Title: Polar and acidic metabolites in colon tissue of Acod1-knockout C57BL/6 mice (HILIC negative mode)

Colon pieces from untreated Acod1-deficient C57BL/6 mice were analysed with a targeted HILIC triple-quadrupole panel in negative ion mode covering organic acids, nucleobases and sugars. Acod1 encodes aconitate decarboxylase 1, which diverts cis-aconitate from the TCA cycle to make itaconate.

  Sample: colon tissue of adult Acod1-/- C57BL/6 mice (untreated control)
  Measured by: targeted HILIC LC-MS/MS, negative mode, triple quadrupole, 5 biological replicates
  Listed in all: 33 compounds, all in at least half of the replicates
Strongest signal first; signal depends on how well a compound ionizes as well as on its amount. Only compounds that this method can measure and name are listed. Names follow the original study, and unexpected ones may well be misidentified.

Metabolite	Seen in
Lactic acid	5/5
Malic acid	5/5
Xanthine	5/5
Hypoxanthine	5/5
Uracil	5/5
Hexose	5/5
Uric acid	5/5
Linoleic acid	5/5
Inosine	5/5
Glutamic acid	5/5
Inositol	5/5
Pantothenic acid	5/5
Pyruvic acid	5/5
Aspartic acid	5/5
Fumaric acid	5/5
Sorbitol	5/5
Allantoin	5/5
Glutathione disulfide	5/5
Glutaric acid	5/5
Leucic acid	5/5
Adipic acid	5/5
Uridine	5/5
Maleic acid	5/5
Oxalic acid	5/5
Chenodeoxycholic acid	5/5
Citrulline	5/5
Glycochenodeoxycholic acid	5/5
Hippuric acid	5/5
Myristic acid	5/5
Margaric acid	5/5
N-Acetylglycine	4/5
Orotic acid	4/5
Nicotinic acid	4/5

Lactate, malate and the purine catabolites xanthine and hypoxanthine lead the list.